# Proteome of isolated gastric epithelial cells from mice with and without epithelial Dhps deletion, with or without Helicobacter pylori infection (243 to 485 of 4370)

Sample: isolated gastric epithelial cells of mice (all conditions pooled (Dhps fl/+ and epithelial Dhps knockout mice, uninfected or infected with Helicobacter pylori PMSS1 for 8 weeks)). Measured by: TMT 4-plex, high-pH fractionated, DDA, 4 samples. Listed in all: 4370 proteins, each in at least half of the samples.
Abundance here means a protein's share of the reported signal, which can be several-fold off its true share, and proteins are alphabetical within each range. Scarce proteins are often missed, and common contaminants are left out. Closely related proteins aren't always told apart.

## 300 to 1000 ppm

| Gene | Name |
| --- | --- |
| Acaa1a | 3-ketoacyl-CoA thiolase A, peroxisomal |
| Acad8 | Isobutyryl-CoA dehydrogenase, mitochondrial |
| Acad9 | Complex I assembly factor ACAD9, mitochondrial |
| Acadm | Medium-chain specific acyl-CoA dehydrogenase, mitochondrial |
| Acads | Short-chain specific acyl-CoA dehydrogenase, mitochondrial |
| Acly | ATP-citrate synthase |
| Actr2 | Actin-related protein 2 |
| Actr3 | Actin-related protein 3 |
| Afg3l2 | Mitochondrial inner membrane m-AAA protease component AFG3L2 |
| Ak2 | Adenylate kinase 2, mitochondrial |
| Akr1a1 | Aldo-keto reductase family 1 member A1 |
| Aldh3a2 | Aldehyde dehydrogenase family 3 member A2 |
| Aldoa | Fructose-bisphosphate aldolase A |
| Anxa2 | Annexin A2 |
| Anxa4 | Annexin A4 |
| Anxa5 | Annexin A5 |
| Anxa7 | Annexin A7 |
| Ap1b1 | AP-1 complex subunit beta-1 |
| Apoa1 | Apolipoprotein A-I |
| Apool | MICOS complex subunit Mic27 |
| Arcn1 | Coatomer subunit delta |
| Arf3 | ADP-ribosylation factor 3 |
| Arhgdia | Rho GDP-dissociation inhibitor 1 |
| Arpc1b | Actin-related protein 2/3 complex subunit 1B |
| Arpc2 | Actin-related protein 2/3 complex subunit 2 |
| Asns | Asparagine synthetase [glutamine-hydrolyzing] |
| Atp1b1 | Sodium/potassium-transporting ATPase subunit beta-1 |
| Atp2a3 | Sarcoplasmic/endoplasmic reticulum calcium ATPase 3 |
| Atp5f1d | ATP synthase F(1) complex subunit delta, mitochondrial |
| Atp5me | ATP synthase F(0) complex subunit e, mitochondrial |
| Atp5mg | ATP synthase F(0) complex subunit g, mitochondrial |
| Atp5mj | ATP synthase F(0) complex subunit j, mitochondrial |
| Auh | Methylglutaconyl-CoA hydratase, mitochondrial |
| Bckdha | 2-oxoisovalerate dehydrogenase subunit alpha, mitochondrial |
| Cand1 | Cullin-associated NEDD8-dissociated protein 1 |
| Cap1 | Adenylyl cyclase-associated protein 1 |
| Capzb | F-actin-capping protein subunit beta |
| Cbr1 | Carbonyl reductase [NADPH] 1 |
| Cct2 | T-complex protein 1 subunit beta |
| Cct3 | T-complex protein 1 subunit gamma |
| Cct4 | T-complex protein 1 subunit delta |
| Cct5 | T-complex protein 1 subunit epsilon |
| Cct7 | T-complex protein 1 subunit eta |
| Cct8 | T-complex protein 1 subunit theta |
| Cdc42 | Cell division control protein 42 homolog |
| Ces2c | Acylcarnitine hydrolase |
| Chdh | Choline dehydrogenase, mitochondrial |
| Ckap4 | Cytoskeleton-associated protein 4 |
| Cldn18 | Claudin-18 |
| Clu | Clusterin |
| Cnn1 | Calponin-1 |
| Copb1 | Coatomer subunit beta |
| Copb2 | Coatomer subunit beta' |
| Copg1 | Coatomer subunit gamma-1 |
| Cpt2 | Carnitine O-palmitoyltransferase 2, mitochondrial |
| Ctnnb1 | Catenin beta-1 |
| Ctnnd1 | Catenin delta-1 |
| Ctsd | Cathepsin D |
| Cttn | Src substrate cortactin |
| Cyb5r3 | NADH-cytochrome b5 reductase 3 |
| Dars1 | Aspartate--tRNA ligase, cytoplasmic |
| Ddost | Dolichyl-diphosphooligosaccharide--protein glycosyltransferase 48 kDa subunit |
| Ddx3x | ATP-dependent RNA helicase DDX3X |
| Dnm2 | Dynamin-2 |
| Eci1 | Enoyl-CoA delta isomerase 1, mitochondrial |
| Ehd1 | EH domain-containing protein 1 |
| Ehd2 | EH domain-containing protein 2 |
| Eif3c | Eukaryotic translation initiation factor 3 subunit C |
| Eif4a1 | Eukaryotic initiation factor 4A-I |
| Eif4g1 | Eukaryotic translation initiation factor 4 gamma 1 |
| Eppk1 | Epiplakin |
| Eprs1 | Bifunctional glutamate/proline--tRNA ligase |
| Erlin2 | Erlin-2 |
| Ermp1 | Endoplasmic reticulum metallopeptidase 1 |
| Fabp3 | Fatty acid-binding protein, heart |
| Fabp4 | Fatty acid-binding protein, adipocyte |
| Fam3d | Protein FAM3D |
| Fbl | rRNA 2'-O-methyltransferase fibrillarin |
| Fhl1 | Four and a half LIM domains protein 1 |
| Gcn1 | Stalled ribosome sensor GCN1 |
| Gfpt1 | Glutamine--fructose-6-phosphate aminotransferase [isomerizing] 1 |
| Glud1 | Glutamate dehydrogenase 1, mitochondrial |
| Glul | Glutamine synthetase |
| Gmds | GDP-mannose 4,6 dehydratase |
| Golm1 | Golgi membrane protein 1 |
| Gpd1l | Glycerol-3-phosphate dehydrogenase 1-like protein |
| Gpi | Glucose-6-phosphate isomerase |
| Gpt2 | Alanine aminotransferase 2 |
| Gsdma2 | Gasdermin-A2 |
| Gstm1 | Glutathione S-transferase Mu 1 |
| H2ac11 | Histone H2A type 1-G |
| H3c2 | Histone H3.2 |
| Hba | Hemoglobin subunit alpha |
| Hdlbp | Vigilin |
| Hibch | 3-hydroxyisobutyryl-CoA hydrolase, mitochondrial |
| Hip1r | Huntingtin-interacting protein 1-related protein |
| Hmgcl | Hydroxymethylglutaryl-CoA lyase, mitochondrial |
| Hnrnpc | Heterogeneous nuclear ribonucleoproteins C1/C2 |
| Hnrnpl | Heterogeneous nuclear ribonucleoprotein L |
| Hp1bp3 | Heterochromatin protein 1-binding protein 3 |
| Hsd17b12 | Very-long-chain 3-oxoacyl-CoA reductase |
| Hspa4 | Heat shock 70 kDa protein 4 |
| Iars2 | Isoleucine--tRNA ligase, mitochondrial |
| Idh3g | Isocitrate dehydrogenase [NAD] subunit gamma 1, mitochondrial |
| Kif5b | Kinesin-1 heavy chain |
| Kpnb1 | Importin subunit beta-1 |
| Lcp1 | Plastin-2 |
| Ldha | L-lactate dehydrogenase A chain |
| Ldhb | L-lactate dehydrogenase B chain |
| Lgals4 | Galectin-4 |
| Lgals9 | Galectin-9 |
| Lman1 | Protein ERGIC-53 |
| Lrrc59 | Leucine-rich repeat-containing protein 59 |
| Maob | Amine oxidase [flavin-containing] B |
| Mccc2 | Methylcrotonoyl-CoA carboxylase beta chain, mitochondrial |
| Me2 | NAD-dependent malic enzyme, mitochondrial |
| Mia3 | Transport and Golgi organization protein 1 homolog |
| Micos13 | MICOS complex subunit MIC13 |
| Mlec | Malectin |
| Mmut | Methylmalonyl-CoA mutase, mitochondrial |
| Mpc1 | Mitochondrial pyruvate carrier 1 |
| Mpc2 | Mitochondrial pyruvate carrier 2 |
| Mtarc2 | Mitochondrial amidoxime reducing component 2 |
| Mtch2 | Mitochondrial carrier homolog 2 |
| Mthfd1 | C-1-tetrahydrofolate synthase, cytoplasmic |
| Mucl3 | Mucin-like protein 3 |
| Mybbp1a | Myb-binding protein 1A |
| Myh11 | Myosin-11 |
| Myl12b | Myosin regulatory light chain 12B |
| Mylk | Myosin light chain kinase, smooth muscle |
| Myo1a | Unconventional myosin-Ia |
| Myo1b | Unconventional myosin-Ib |
| Ndufa13 | NADH dehydrogenase [ubiquinone] 1 alpha subcomplex subunit 13 |
| Ndufa5 | NADH dehydrogenase [ubiquinone] 1 alpha subcomplex subunit 5 |
| Ndufb4 | NADH dehydrogenase [ubiquinone] 1 beta subcomplex subunit 4 |
| Ndufb5 | NADH dehydrogenase [ubiquinone] 1 beta subcomplex subunit 5, mitochondrial |
| Ndufb7 | NADH dehydrogenase [ubiquinone] 1 beta subcomplex subunit 7 |
| Ndufb9 | NADH dehydrogenase [ubiquinone] 1 beta subcomplex subunit 9 |
| Ndufc2 | NADH dehydrogenase [ubiquinone] 1 subunit C2 |
| Ndufs5 | NADH dehydrogenase [ubiquinone] iron-sulfur protein 5 |
| Ndufs6 | NADH dehydrogenase [ubiquinone] iron-sulfur protein 6, mitochondrial |
| Ndufv2 | NADH dehydrogenase [ubiquinone] flavoprotein 2, mitochondrial |
| Nme2 | Nucleoside diphosphate kinase B |
| Nono | Non-POU domain-containing octamer-binding protein |
| Npm1 | Nucleophosmin |
| Nqo1 | NAD(P)H dehydrogenase [quinone] 1 |
| Numa1 | Nuclear mitotic apparatus protein 1 |
| Ociad2 | OCIA domain-containing protein 2 |
| Opa1 | Dynamin-like GTPase OPA1, mitochondrial |
| Pabpc1 | Polyadenylate-binding protein 1 |
| Pacsin2 | Protein kinase C and casein kinase substrate in neurons protein 2 |
| Papss2 | Bifunctional 3'-phosphoadenosine 5'-phosphosulfate synthase 2 |
| Pcbp1 | Poly(rC)-binding protein 1 |
| Pccb | Propionyl-CoA carboxylase beta chain, mitochondrial |
| Pdcd6ip | Programmed cell death 6-interacting protein |
| Pdhx | Pyruvate dehydrogenase protein X component, mitochondrial |
| Pdia4 | Protein disulfide-isomerase A4 |
| Pdxdc1 | Pyridoxal-dependent decarboxylase domain-containing protein 1 |
| Pfn1 | Profilin-1 |
| Pgam1 | Phosphoglycerate mutase 1 |
| Pgap1 | GPI inositol-deacylase |
| Pgd | 6-phosphogluconate dehydrogenase, decarboxylating |
| Pgk1 | Phosphoglycerate kinase 1 |
| Pls1 | Plastin-1 |
| Pls3 | Plastin-3 |
| Ppif | Peptidyl-prolyl cis-trans isomerase F, mitochondrial |
| Ppp2r1a | Serine/threonine-protein phosphatase 2A 65 kDa regulatory subunit A alpha isoform |
| Prdx2 | Peroxiredoxin-2 |
| Prdx3 | Thioredoxin-dependent peroxide reductase, mitochondrial |
| Prdx5 | Peroxiredoxin-5, mitochondrial |
| Prpf8 | Pre-mRNA-processing-splicing factor 8 |
| Psca | Prostate stem cell antigen |
| Ptbp1 | Polypyrimidine tract-binding protein 1 |
| Ptgr1 | Prostaglandin reductase 1 |
| Rab14 | Ras-related protein Rab-14 |
| Rab2a | Ras-related protein Rab-2A |
| Rab3d | Ras-related protein Rab-3D |
| Rab7a | Ras-related protein Rab-7a |
| Rac1 | Ras-related C3 botulinum toxin substrate 1 |
| Ranbp2 | E3 SUMO-protein ligase RanBP2 |
| Rhoa | Transforming protein RhoA |
| Rpl10a | Large ribosomal subunit protein uL1 |
| Rpl12 | Large ribosomal subunit protein uL11 |
| Rpl13 | Large ribosomal subunit protein eL13 |
| Rpl14 | Large ribosomal subunit protein eL14 |
| Rpl23 | Large ribosomal subunit protein uL14 |
| Rpl23a | Large ribosomal subunit protein uL23 |
| Rpl24 | Large ribosomal subunit protein eL24 |
| Rpl29 | Large ribosomal subunit protein eL29 |
| Rpl34 | Large ribosomal subunit protein eL34 |
| Rpl38 | Large ribosomal subunit protein eL38 |
| Rpl5 | Large ribosomal subunit protein uL18 |
| Rpl8 | Large ribosomal subunit protein uL2 |
| Rplp0 | Large ribosomal subunit protein uL10 |
| Rpn2 | Dolichyl-diphosphooligosaccharide--protein glycosyltransferase subunit 2 |
| Rps10 | Small ribosomal subunit protein eS10 |
| Rps11 | Small ribosomal subunit protein uS17 |
| Rps13 | Small ribosomal subunit protein uS15 |
| Rps15a | Small ribosomal subunit protein uS8 |
| Rps16 | Small ribosomal subunit protein uS9 |
| Rps19 | Small ribosomal subunit protein eS19 |
| Rps25 | Small ribosomal subunit protein eS25 |
| Rps6 | Small ribosomal subunit protein eS6 |
| Rps6ka1 | Ribosomal protein S6 kinase alpha-1 |
| Rps7 | Small ribosomal subunit protein eS7 |
| Rps8 | Small ribosomal subunit protein eS8 |
| Rps9 | Small ribosomal subunit protein uS4 |
| Sacm1l | Phosphatidylinositol-3-phosphatase SAC1 |
| Scp2 | Sterol carrier protein 2 |
| Sec31a | Protein transport protein Sec31A |
| Sec61a1 | Protein transport protein Sec61 subunit alpha isoform 1 |
| Sec61b | Protein transport protein Sec61 subunit beta |
| Sfpq | Splicing factor, proline- and glutamine-rich |
| Sfxn3 | Sideroflexin-3 |
| Slc12a7 | Solute carrier family 12 member 7 |
| Slc25a1 | Tricarboxylate transport protein, mitochondrial |
| Slc25a10 | Mitochondrial dicarboxylate carrier |
| Slc25a13 | Electrogenic aspartate/glutamate antiporter SLC25A13, mitochondrial |
| Slc25a20 | Mitochondrial carnitine/acylcarnitine carrier protein |
| Slc25a35 | Solute carrier family 25 member 35 |
| Spcs2 | Signal peptidase complex subunit 2 |
| Stt3a | Dolichyl-diphosphooligosaccharide--protein glycosyltransferase subunit STT3A |
| Tm9sf3 | Transmembrane 9 superfamily member 3 |
| Tmed10 | Transmembrane emp24 domain-containing protein 10 |
| Tomm70 | Mitochondrial import receptor subunit TOM70 |
| Top2b | DNA topoisomerase 2-beta |
| Tpi1 | Triosephosphate isomerase |
| Tpm1 | Tropomyosin alpha-1 chain |
| Trap1 | Heat shock protein 75 kDa, mitochondrial |
| Tst | Thiosulfate sulfurtransferase |
| Ugdh | UDP-glucose 6-dehydrogenase |
| Uggt1 | UDP-glucose:glycoprotein glucosyltransferase 1 |
| Ugp2 | UTP--glucose-1-phosphate uridylyltransferase |
| Uso1 | General vesicular transport factor p115 |
| Vars1 | Valine--tRNA ligase |
| Vil1 | Villin-1 |
| Vill | Villin-like protein |
| Vps13c | Intermembrane lipid transfer protein VPS13C |
| Vwa8 | von Willebrand factor A domain-containing protein 8 |
| Wars1 | Tryptophan--tRNA ligase, cytoplasmic |
| Wdr1 | WD repeat-containing protein 1 |
| Ywhae | 14-3-3 protein epsilon |
| Ywhaz | 14-3-3 protein zeta/delta |